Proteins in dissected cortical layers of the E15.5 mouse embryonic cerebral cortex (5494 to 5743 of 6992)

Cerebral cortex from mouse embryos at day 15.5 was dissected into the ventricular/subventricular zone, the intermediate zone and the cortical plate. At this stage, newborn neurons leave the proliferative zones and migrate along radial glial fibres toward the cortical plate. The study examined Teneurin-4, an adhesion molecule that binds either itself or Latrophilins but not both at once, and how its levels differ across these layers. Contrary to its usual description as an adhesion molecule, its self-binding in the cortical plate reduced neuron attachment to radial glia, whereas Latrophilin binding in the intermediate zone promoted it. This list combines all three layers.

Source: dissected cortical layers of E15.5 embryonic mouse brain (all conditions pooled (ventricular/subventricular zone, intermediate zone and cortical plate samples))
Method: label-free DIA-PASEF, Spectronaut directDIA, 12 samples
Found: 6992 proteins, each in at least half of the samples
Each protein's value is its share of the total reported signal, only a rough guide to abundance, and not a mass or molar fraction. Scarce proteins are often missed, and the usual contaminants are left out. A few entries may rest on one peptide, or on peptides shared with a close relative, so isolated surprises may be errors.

5-azacytidine-induced protein 2 (Azi2): 10 ppm, found in 11 of 12; Fibronectin (Fn1): 10 ppm; Bromodomain-containing protein 9 (Brd9): 10 ppm; TBC1 domain family member 1 (Tbc1d1): 10 ppm; Syntabulin (Sybu): 10 ppm; R3H domain-containing protein 2 (R3hdm2): 10 ppm; Nuclear exosome regulator NRDE2 (Nrde2): 10 ppm; TBC1 domain family member 7 (Tbc1d7): 10 ppm, found in 11 of 12; Adaptin ear-binding coat-associated protein 2 (Necap2): 10 ppm; Complex III assembly factor LYRM7 (Lyrm7): 10 ppm; Transmembrane and ubiquitin-like domain-containing protein 1 (Tmub1): 10 ppm, found in 11 of 12; tRNA (guanine(10)-N2)-methyltransferase homolog (Trmt11): 10 ppm; D-glucuronyl C5-epimerase (Glce): 10 ppm.
Leucine-rich repeat flightless-interacting protein 1 (Lrrfip1): 10 ppm; Delta(24)-sterol reductase (Dhcr24): 10 ppm; Probable ATP-dependent RNA helicase DDX49 (Ddx49): 10 ppm; Immunoglobulin superfamily DCC subclass member 4 (Igdcc4): 10 ppm; Solute carrier family 35 member F1 (Slc35f1): 10 ppm; Nuclear envelope phosphatase-regulatory subunit 1 (Cnep1r1): 10 ppm; Rho guanine nucleotide exchange factor 18 (Arhgef18): 10 ppm; Zinc finger protein 358 (Zfp358): 10 ppm; F-box only protein 7 (Fbxo7): 10 ppm; Mitochondrial ribosome-associated GTPase 1 (Mtg1): 10 ppm, found in 11 of 12; U3 small nucleolar RNA-associated protein 4 homolog (Utp4): 10 ppm; Serine/threonine-protein kinase tousled-like 2 (Tlk2): 10 ppm; Protein AATF (Aatf): 10 ppm.
ADP-ribosylation factor-like protein 6-interacting protein 6 (Arl6ip6): 10 ppm, found in 11 of 12; Na(+)/H(+) exchange regulatory cofactor NHE-RF2 (Nherf2): 10 ppm; Serine/threonine-protein kinase D1 (Prkd1): 10 ppm; Alpha-mannosidase 2x (Man2a2): 10 ppm; Proton-transporting V-type ATPase complex assembly regulator TMEM9 (Tmem9): 10 ppm; Rabphilin-3A (Rph3a): 10 ppm, found in 10 of 12; BTB/POZ domain-containing protein 9 (Btbd9): 10 ppm, found in 10 of 12; Endothelial cell-selective adhesion molecule (Esam): 10 ppm, found in 11 of 12; Protein CASC3 (Casc3): 10 ppm, found in 11 of 12; Xylosyl- and glucuronyltransferase LARGE1 (Large1): 10 ppm; E3 ubiquitin-protein ligase ZFP91 (Zfp91): 10 ppm, found in 9 of 12; Transmembrane protein 209 (Tmem209): 10 ppm; Protein Jumonji (Jarid2): 10 ppm.
Ral GTPase-activating protein subunit alpha-1 (Ralgapa1): 10 ppm; Bifunctional heparan sulfate N-deacetylase/N-sulfotransferase 1 (Ndst1): 10 ppm; Mitochondrial antiviral-signaling protein (Mavs): 9.9 ppm; Transthyretin (Ttr): 9.9 ppm; Lysophospholipase-like protein 1 (Lyplal1): 9.9 ppm; Probable RNA-binding protein 18 (Rbm18): 9.9 ppm; FAD-dependent oxidoreductase domain-containing protein 2 (Foxred2): 9.9 ppm, found in 11 of 12; Calcium/calmodulin-dependent protein kinase type II subunit alpha (Camk2a): 9.9 ppm; F-box/SPRY domain-containing protein 1 (Fbxo45): 9.9 ppm; Spermatogenesis-associated protein 13 (Spata13): 9.9 ppm; DEAH (Asp-Glu-Ala-His) box polypeptide 37 (Dhx37): 9.9 ppm; Frizzled-3 (Fzd3): 9.9 ppm; Transmembrane protein 106B (Tmem106b): 9.9 ppm.
Proline/serine-rich coiled-coil protein 1 (Psrc1): 9.9 ppm, found in 10 of 12; Protein-tyrosine sulfotransferase 2 (Tpst2): 9.9 ppm, found in 7 of 12; Growth hormone-regulated TBC protein 1 (Grtp1): 9.9 ppm, found in 11 of 12; F-box/WD repeat-containing protein 8 (Fbxw8): 9.9 ppm; Macrophage-capping protein (Capg): 9.9 ppm, found in 10 of 12; Palmitoyltransferase ZDHHC21 (Zdhhc21): 9.9 ppm; Sorting nexin-29 (Snx29): 9.9 ppm; MBT domain-containing protein 1 (Mbtd1): 9.8 ppm; Transcription initiation factor TFIID subunit 7 (Taf7): 9.8 ppm; Programmed cell death protein 2-like (Pdcd2l): 9.8 ppm, found in 11 of 12; Phosphatidylglycerophosphatase and protein-tyrosine phosphatase 1 (Ptpmt1): 9.8 ppm; Serine/threonine-protein kinase SIK3 (Sik3): 9.8 ppm; Mitochondrial inner membrane m-AAA protease component paraplegin (Spg7): 9.8 ppm.
Receptor protein-tyrosine kinase (Fgfr2): 9.8 ppm; E3 ubiquitin-protein ligase Midline-1 (Mid1): 9.8 ppm; Testis-expressed protein 264 homolog (Tex264): 9.8 ppm; DNA-directed RNA polymerase III subunit RPC5 (Polr3e): 9.8 ppm; Synaptophysin-like protein 1 (Sypl1): 9.8 ppm, found in 11 of 12; RAS protein activator-like 2 (Rasal2): 9.8 ppm; Catechol O-methyltransferase domain-containing protein 1 (Comtd1): 9.8 ppm; RNA ligase 1 (Rlig1): 9.8 ppm; SURP and G-patch domain-containing protein 2 (Sugp2): 9.7 ppm; Mitochondrial uncoupling protein 4 (Slc25a27): 9.7 ppm; Glycerophosphocholine phosphodiesterase GPCPD1 (Gpcpd1): 9.7 ppm; TATA-box-binding protein-associated factor 4 (Taf4): 9.7 ppm; F-box/LRR-repeat protein 16 (Fbxl16): 9.7 ppm.
Biogenesis of lysosome-related organelles complex 1 subunit 3 (Bloc1s3): 9.7 ppm; Ganglioside-induced differentiation-associated protein 2 (Gdap2): 9.7 ppm; Caspase-2 (Casp2): 9.7 ppm; Methyltransferase-like 7A1 (Mettl7a1): 9.7 ppm; Zinc finger FYVE domain-containing protein 16 (Zfyve16): 9.7 ppm; Nuclear speckle splicing regulatory protein 1 (Nsrp1): 9.7 ppm; Intermembrane lipid transfer protein VPS13A (Vps13a): 9.7 ppm; DENN domain-containing protein 4C (Dennd4c): 9.7 ppm; Protein FAM3A (Fam3a): 9.7 ppm; FK506-binding protein-like (Fkbpl): 9.7 ppm; AMMECR1-like protein (Ammecr1l): 9.7 ppm; RRP15-like protein (Rrp15): 9.7 ppm; DALR anticodon-binding domain-containing protein 3 (Dalrd3): 9.7 ppm, found in 10 of 12.
Lysosomal Pro-X carboxypeptidase (Prcp): 9.7 ppm; V-type proton ATPase subunit C (Atp6v1c2): 9.7 ppm, found in 11 of 12; Tumor necrosis factor receptor type 1-associated DEATH domain protein (Tradd): 9.7 ppm, found in 11 of 12; CCAAT/enhancer-binding protein zeta (Cebpz): 9.7 ppm; Podocalyxin (Podxl): 9.7 ppm; tRNA (carboxymethyluridine(34)-5-O)-methyltransferase ALKBH8 (Alkbh8): 9.6 ppm; Guanine nucleotide-binding protein G(I)/G(S)/G(O) subunit gamma-4 (Gng4): 9.6 ppm, found in 11 of 12; Trimethylguanosine synthase (Tgs1): 9.6 ppm; Myosin light chain 1/3, skeletal muscle isoform (Myl1/Myl3): 9.6 ppm, found in 8 of 12; Bone morphogenetic protein receptor type-2 (Bmpr2): 9.6 ppm; Condensin-2 complex subunit G2 (Ncapg2): 9.6 ppm; Lipoyl synthase, mitochondrial (Lias): 9.6 ppm; Microtubule-associated protein 9 (Map9): 9.6 ppm.
Alpha-1,2-mannosyltransferase ALG9 (Alg9): 9.6 ppm; Midkine (Mdk): 9.6 ppm; Transcription factor Sp4 (Sp4): 9.6 ppm; Raftlin (Rftn1): 9.6 ppm; tRNA-queuosine alpha-mannosyltransferase (Gtdc1): 9.6 ppm; OTU domain-containing protein 5 (Otud5): 9.6 ppm; BUD13 homolog (Bud13): 9.6 ppm; CCR4-NOT transcription complex subunit 6-like (Cnot6l): 9.6 ppm, found in 11 of 12; TATA-box-binding protein (Tbp): 9.6 ppm; Kelch-like ECH-associated protein 1 (Keap1): 9.6 ppm; DNA-directed RNA polymerase subunit (Polr3a): 9.6 ppm; Chondroitin sulfate synthase 2 (Chpf): 9.6 ppm, found in 11 of 12; Tetraspanin-18 (Tspan18): 9.6 ppm, found in 9 of 12.
Fucose mutarotase (Fuom): 9.6 ppm; Insulin receptor substrate 1 (Irs1): 9.5 ppm; AP-3 complex subunit mu-2 (Ap3m2): 9.5 ppm; Zinc finger protein 250 (Znf250): 9.5 ppm; Protein DENND6A (Dennd6a): 9.5 ppm; Adhesion G protein-coupled receptor L3 (Adgrl3): 9.5 ppm; Endoglin (Eng): 9.5 ppm, found in 10 of 12; Steryl-sulfatase (Sts): 9.5 ppm; Rho-related GTP-binding protein RhoE (Rnd3): 9.5 ppm; Predicted gene, 50478 (Gm50478): 9.5 ppm; Sal-like protein 1 (Sall1): 9.5 ppm; Beta-1,3-galactosyltransferase 6 (B3galt6): 9.5 ppm; Breast cancer metastasis-suppressor 1 homolog (Brms1): 9.5 ppm, found in 11 of 12.
SUZ RNA-binding domain-containing (Szrd1): 9.5 ppm; MOB kinase activator 3A (Mob3a): 9.5 ppm; NUAK family SNF1-like kinase 1 (Nuak1): 9.5 ppm; E3 ubiquitin-protein ligase RMND5A (Rmnd5a): 9.5 ppm; Copper-transporting ATPase 1 (Atp7a): 9.5 ppm; Ribonuclease P protein subunit p20 (Pop7): 9.5 ppm; Leucine-rich repeat and calponin homology domain-containing protein 4 (Lrch4): 9.5 ppm; Surfeit locus protein 6 (Surf6): 9.5 ppm; IgE-binding protein (Iap): 9.5 ppm; E3 ubiquitin-protein ligase Trim36 (Trim36): 9.5 ppm; Kelch-like protein 11 (Klhl11): 9.5 ppm; TNF receptor-associated factor 2 (Traf2): 9.5 ppm, found in 11 of 12; Transmembrane protein 222 (Tmem222): 9.5 ppm.
RNA helicase (Dhx35): 9.5 ppm; PNMA-like 2 (Pnmal2): 9.5 ppm; Nucleolar GTP-binding protein 2 (Gnl2): 9.5 ppm; Sulfotransferase 4A1 (Sult4a1): 9.5 ppm; Copper homeostasis protein cutC homolog (Cutc): 9.5 ppm; Probable rRNA-processing protein EBP2 (Ebna1bp2): 9.5 ppm; RIKEN cDNA 2900026A02 gene (2900026A02Rik): 9.4 ppm; Brefeldin A-inhibited guanine nucleotide-exchange protein 1 (Arfgef1): 9.4 ppm; DnaJ homolog subfamily B member 2 (Dnajb2): 9.4 ppm; 1-acyl-sn-glycerol-3-phosphate acyltransferase epsilon (Agpat5): 9.4 ppm; Golgi-associated plant pathogenesis-related protein 1 (Glipr2): 9.4 ppm; Transmembrane protein 50B (Tmem50b): 9.4 ppm; Methionine--tRNA ligase, mitochondrial (Mars2): 9.4 ppm.
Synaptotagmin-11 (Syt11): 9.4 ppm; tRNA (cytosine(72)-C(5))-methyltransferase NSUN6 (Nsun6): 9.4 ppm; Pecanex-like protein 3 (Pcnx3): 9.4 ppm; Chitinase domain-containing protein 1 (Chid1): 9.4 ppm; STAGA complex 65 subunit gamma (Supt7l): 9.4 ppm; Ankyrin repeat and SOCS box protein 3 (Asb3): 9.4 ppm; Serine/threonine-protein kinase B-raf (Braf): 9.4 ppm, found in 11 of 12; Telomere-associated protein RIF1 (Rif1): 9.4 ppm; A-type potassium channel modulatory protein DPP6 (Dpp6): 9.4 ppm; Spindlin interactor and repressor of chromatin-binding protein (Spindoc): 9.3 ppm; Copine-2 (Cpne2): 9.3 ppm; von Willebrand factor A domain-containing protein 8 (Vwa8): 9.3 ppm; DNA topoisomerase 2-binding protein 1 (Topbp1): 9.3 ppm.
Kelch repeat and BTB domain-containing protein 4 (Kbtbd4): 9.3 ppm; FH1/FH2 domain-containing protein 3 (Fhod3): 9.3 ppm; Inhibitor of nuclear factor kappa-B kinase subunit beta (Ikbkb): 9.3 ppm; Chimaerin (Chn2): 9.3 ppm; Ribosome biogenesis protein SLX9 homolog (Slx9): 9.3 ppm; Bone morphogenetic protein receptor type-1A (Bmpr1a): 9.3 ppm; Deoxyribonuclease TATDN1 (Tatdn1): 9.3 ppm; Cadherin-8 (Cdh8): 9.3 ppm; Apoptosis regulator Bcl-2 (Bcl2): 9.3 ppm; Protein TANC2 (Tanc2): 9.3 ppm; Rho guanine nucleotide exchange factor 17 (Arhgef17): 9.3 ppm, found in 9 of 12; Signal peptidase complex catalytic subunit SEC11C (Sec11c): 9.3 ppm; Mannan-binding lectin serine protease 1 (Masp1): 9.3 ppm.
DNA ligase 4 (Lig4): 9.3 ppm; NF-kappa-B essential modulator (Ikbkg): 9.3 ppm; AN1-type zinc finger protein 2B (Zfand2b): 9.3 ppm; DNA-directed RNA polymerase III subunit RPC10 (Polr3k): 9.3 ppm; Ras-related protein Rab-28 (Rab28): 9.3 ppm; Syntaxin-binding protein 3 (Stxbp3): 9.2 ppm; Beta-citrylglutamate synthase B (Rimklb): 9.2 ppm; Neuropilin-2 (Nrp2): 9.2 ppm; ATP-dependent RNA helicase DDX54 (Ddx54): 9.2 ppm, found in 11 of 12; Golgin subfamily A member 1 (Golga1): 9.2 ppm; Semaphorin-7A (Sema7a): 9.2 ppm; Soluble calcium-activated nucleotidase 1 (Cant1): 9.2 ppm; HAUS augmin-like complex subunit 8 (Haus8): 9.2 ppm.
Translation factor Guf1, mitochondrial (Guf1): 9.2 ppm; Protein fem-1 homolog A-like (Fem1al/Fem1aa): 9.2 ppm; Family with sequence similarity 98, member C (Fam98c): 9.2 ppm; cAMP-dependent protein kinase type I-beta regulatory subunit (Prkar1b): 9.2 ppm; Pseudouridylate synthase RPUSD2 (Rpusd2): 9.2 ppm; Junctophilin-4 (Jph4): 9.2 ppm; Fanconi anemia group I protein homolog (Fanci): 9.2 ppm; PHD finger protein 21A (Phf21a): 9.2 ppm; IQ motif-containing GTPase-activating protein 3 (Iqgap3): 9.2 ppm; Protein PALS1 (Pals1): 9.2 ppm; Arginase-2, mitochondrial (Arg2): 9.2 ppm; Breast cancer metastasis-suppressor 1-like protein (Brms1l): 9.2 ppm; Stromal interaction molecule 1 (Stim1): 9.2 ppm.
Lariat debranching enzyme (Dbr1): 9.2 ppm; Chloride channel CLIC-like protein 1 (Clcc1): 9.2 ppm; T-complex protein 11-like protein 1 (Tcp11l1): 9.1 ppm; Xylulose kinase (Xylb): 9.1 ppm; AN1-type zinc finger protein 5 (Zfand5): 9.1 ppm; Neutral cholesterol ester hydrolase 1 (Nceh1): 9.1 ppm; Ribosyldihydronicotinamide dehydrogenase [quinone] (Nqo2): 9.1 ppm; Cytosolic endo-beta-N-acetylglucosaminidase (Engase): 9.1 ppm; Ubiquitin carboxyl-terminal hydrolase 32 (Usp32): 9.1 ppm; RNA polymerase II-associated factor 1 homolog (Paf1): 9.1 ppm; Translocating chain-associated membrane protein 1 (Tram1): 9.1 ppm, found in 10 of 12; Transcription initiation factor TFIID subunit 5 (Taf5): 9.1 ppm; Glucosamine-6-phosphate deaminase 2 (Gnpda2): 9.1 ppm.
Poly(A) polymerase gamma (Papolg): 9.1 ppm; EGF-like repeat and discoidin I-like domain-containing protein 3 (Edil3): 9.1 ppm; Zinc finger CCCH domain-containing protein 18 (Zc3h18): 9.1 ppm; Putative monooxygenase p33MONOX (P33monox): 9.1 ppm; Targeting protein for Xklp2 (Tpx2): 9.1 ppm; E3 ubiquitin-protein transferase MAEA (Maea): 9.1 ppm; Alkaline phosphatase, tissue-nonspecific isozyme (Alpl): 9.1 ppm; Ubiquitin-conjugating enzyme E2 variant 3 (Uevld): 9.1 ppm; Vinexin (Sorbs3): 9.1 ppm; Mitochondrial basic amino acids transporter (Slc25a29): 9.1 ppm; FERM domain-containing protein 4B (Frmd4b): 9.1 ppm; 4a-hydroxytetrahydrobiopterin dehydratase (Pcbd2): 9.1 ppm; Glycosyltransferase 8 domain-containing protein 1 (Glt8d1): 9 ppm.
Leucine-rich repeat-containing protein 75A (Lrrc75a): 9 ppm; E3 ubiquitin-protein ligase XIAP (Xiap): 9 ppm; Ribonuclease 3 (Drosha): 9 ppm; Small ribosomal subunit protein mS40 (Mrps18b): 9 ppm; Semaphorin-4G (Sema4g): 9 ppm, found in 10 of 12; 4'-phosphopantetheine phosphatase (Pank4): 9 ppm; Metallo-beta-lactamase domain-containing protein 1 (Mblac1): 9 ppm; Multidrug resistance-associated protein 1 (Abcc1): 9 ppm; Calpain-7 (Capn7): 9 ppm; Serine/threonine-protein phosphatase 6 regulatory ankyrin repeat subunit B (Ankrd44): 9 ppm; Diacylglycerol kinase zeta (Dgkz): 9 ppm; Suppressor of IKBKE 1 (Sike1): 9 ppm; Inverted formin-2 (Inf2): 9 ppm.
Tyrosine-protein kinase Yes (Yes1): 9 ppm; Gene model 561, (NCBI) (Smim26): 9 ppm; D-aminoacyl-tRNA deacylase 1 (Dtd1): 9 ppm.